## CCAR2 – Cell cycle and apoptosis regulator 2 in Sus scrofa

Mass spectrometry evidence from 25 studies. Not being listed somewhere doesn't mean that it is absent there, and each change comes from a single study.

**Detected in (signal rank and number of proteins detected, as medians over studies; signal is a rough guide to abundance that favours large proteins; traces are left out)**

granulosa cells  #250 of 3700 (2 studies, 130 to 360)
endometrium  #380 of 5100 (1 study)
peripheral blood mononuclear cells  #400 of 2800 (1 study)
IPEC-J2 cells  #420 of 2000 (1 study)
IPEC-J2 cells (Sus scrofa with Salmonella enterica)  #450 of 2100 (1 study)
airway leukocytes  #500 of 2400 (1 study)
pancreatic ductal organoids  #1000 of 8300 (1 study)
proximal colon  #770 of 3500 (1 study)
duodenum  #790 of 3500 (1 study)
right ventricle  #1000 of 5000 (1 study)
lung  #950 of 4200 (2 studies, 580 to 1300)
lung  #790 of 2800 (2 studies, 270 to 1300)
left ventricle  #1100 of 5000 (1 study)
lung lower lobe  #880 of 3200 (1 study)
pancreas  #1300 of 6500 (2 studies, 1000 to 1500)
left atrium  #1100 of 5200 (1 study)
lung upper lobe  #870 of 2900 (1 study)
right atrium  #1200 of 5200 (1 study)
jejunum  #990 of 3500 (1 study)
distal colon  #1100 of 3200 (1 study)
anterior pituitary cells  #1600 of 6400 (1 study)
cecum  #1200 of 3500 (1 study)
ileum  #1200 of 3300 (1 study)
longissimus dorsi muscle  #1500 of 5100 (1 study)
cerebral cortex  #1400 of 4600 (1 study)
kidney  #1300 of 3300 (1 study)
liver  #1700 of 5600 (1 study)
jejunum (Sus scrofa domesticus with Porcine epidemic diarrhea virus)  #830 of 1300 (1 study)
pituitary gland  #1900 of 6400 (1 study)
heart left ventricle  #1400 of 3500 (1 study)
stomach pylorus  #1300 of 3000 (1 study)
jejunum  #920 of 1300 (1 study)
breast  #1200 of 2200 (1 study)
artery  #1500 of 2100 (1 study)
caudate nucleus  #2700 of 5100 (1 study)
skeletal muscle  #2100 of 3000 (1 study)

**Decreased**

longissimus dorsi muscle of large-body Lijiang pigs | 6 months vs 0 months old, large-body Lijiang pigs | 1.9x (n=3)